**Nt5c2 (Cytosolic purine 5'-nucleotidase) in Rattus norvegicus**

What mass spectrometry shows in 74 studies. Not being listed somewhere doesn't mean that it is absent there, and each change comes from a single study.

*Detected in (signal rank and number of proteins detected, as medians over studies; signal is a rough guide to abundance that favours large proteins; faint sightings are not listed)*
- Sertoli cells | no. 570 of 4400 (1 study)
- INS-1 cells | no. 660 of 5000 (1 study)
- INS-1 832/13 cells | no. 540 of 3200 (1 study)
- spermatocytes | no. 630 of 4300 (1 study)
- cardiomyocytes | no. 670 of 4000 (3 studies, 450 to 2800)
- INS-1E cells | no. 1100 of 10000 (1 study)
- spermatids | no. 760 of 4200 (1 study)
- cultured neuronal cells | no. 970 of 6300 (1 study)
- primitive heart tube | no. 1100 of 7100 (1 study)
- NR8383 cells | no. 1100 of 6000 (1 study)
- right atrium | no. 1100 of 5700 (1 study)
- heart primordium | no. 1300 of 7200 (1 study)
- kidney tubules | no. 1200 of 5900 (1 study)
- left atrium | no. 1200 of 5600 (1 study)
- glomerulus | no. 1500 of 6200 (1 study)
- heart | no. 1200 of 4200 (9 studies, middle half 1200 to 1600)
- lateral septum | no. 1200 of 3800 (1 study)
- kidney | no. 1700 of 7300 (3 studies, 1500 to 2800)
- thymus | no. 1300 of 3800 (1 study)
- cardiac fibroblasts | no. 1200 of 2800 (1 study)
- left ventricle | no. 1600 of 5400 (1 study)
- lung | no. 2000 of 7600 (2 studies, 1900 to 2100)
- frontal cortex | no. 1800 of 5800 (2 studies)
- cochlea | no. 1100 of 2000 (1 study)
- right ventricle | no. 1700 of 5300 (1 study)
- cardiomyocyte-neuron co-culture | no. 1200 of 2500 (1 study)
- RCS cells | no. 1400 of 3400 (1 study)
- neurointermediate lobe of pituitary | no. 2100 of 7400 (2 studies, 1900 to 2200)
- heart left ventricle | no. 1400 of 3300 (4 studies, 1100 to 1700)
- primary hepatocytes | no. 1100 of 2200 (1 study)
- astrocytes | no. 1500 of 3700 (1 study)
- liver | no. 1600 of 3800 (6 studies, 970 to 2700)
- testis | no. 1900 of 4400 (2 studies, 1700 to 2100)
- trigeminal ganglion | no. 2100 of 4800 (1 study)
- hippocampus | no. 2000 of 4600 (8 studies, middle half 1700 to 2300)
- cortical neurons | no. 2100 of 4700 (1 study)
- prostate | no. 1900 of 3900 (1 study)
- PC12 cells | no. 2000 of 3700 (2 studies, 1800 to 2100)
- medial amygdala | no. 2200 of 4500 (1 study)
- oligodendrocyte precursor cells | no. 2000 of 3400 (1 study)
- ovary | no. 1700 of 2400 (1 study)
- brain | no. 2200 of 3900 (3 studies, 2000 to 2300)
- nucleus accumbens | no. 2800 of 5900 (2 studies, 2200 to 3300)
- spinal cord | no. 2900 of 6200 (3 studies, 1300 to 4200)
- neocortex | no. 2200 of 3300 (1 study)
- submandibular gland | no. 2800 of 4700 (1 study)
- atrial cardiomyocytes | no. 2800 of 4400 (1 study)
- cerebellar white matter | no. 3300 of 4900 (1 study)
- bone marrow mesenchymal stromal cells | no. 4100 of 7300 (1 study)
- cerebellum molecular layer | no. 3600 of 5100 (1 study)

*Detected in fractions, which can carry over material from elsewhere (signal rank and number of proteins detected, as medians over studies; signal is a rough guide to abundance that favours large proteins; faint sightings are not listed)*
- INS-1E cells, cytoplasm | no. 670 of 6800 (1 study)
- cultured neuronal cells, culture medium | no. 750 of 2900 (1 study)

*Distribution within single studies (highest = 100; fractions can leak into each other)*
- kidney 100, testis 88, lung 62, skeletal muscle 28
- fractions of INS-1E cells: cytoplasm 100, whole 40, nucleus 3, membranes 1

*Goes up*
- membrane-enriched fraction of rat L6 myoblast cell line differentiated into myotubes; 7-day myotubes vs undifferentiated myoblasts: 1.6x (n=3)

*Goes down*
- angiotumoroids of primary rat breast tumor cells co-cultured with adipose-derived microvascular fragments in low-attachment culture vs spheroids of primary rat breast tumor cells grown in low-attachment culture; angiotumoroid (tumor cells plus microvascular fragments) vs tumor cell spheroid: 1.8x (n=4)
- angiotumoroids of primary rat breast tumor cells co-cultured with adipose-derived microvascular fragments in low-attachment culture vs spheroids of rat adipose-derived microvascular fragments grown in low-attachment culture; angiotumoroid (tumor cells plus microvascular fragments) vs microvascular fragment spheroid: 1.6x (n=4)
- rat RCS chondrosarcoma cells; Torin1 vs untreated, wild type: 1.7x (n=4)

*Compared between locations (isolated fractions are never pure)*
- Rattus norvegicus; cardiac fibroblasts vs cardiomyocytes: 4.8x lower (n=3)
- Rattus norvegicus INS-1E cells; cytoplasm vs total lysate: 1.8x higher (n=3)
- Rattus norvegicus INS-1E cells; membrane fraction vs total lysate: 34x lower (n=3)
- Rattus norvegicus INS-1E cells; nucleus vs total lysate: 15x lower (n=3)
- heart tissue of rats; left atrium vs left ventricle: 1.6x higher (n=3)
- Rattus norvegicus; lung vs kidney: 1.7x lower (n=4)
- heart tissue of rats; right atrium vs right ventricle: 2x higher (n=3)
- Rattus norvegicus; leg muscle vs kidney: 2.6x lower (n=4)

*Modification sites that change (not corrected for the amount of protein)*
- S511 phosphorylation (D3ZMY7): differentiated rat L6 myotubes; thapsigargin vs untreated: 2.4x higher (n=4)
- S511 phosphorylation (D3ZMY7): differentiated rat L6 myotubes; hyperosmotic stress vs untreated: 5.1x higher (n=3)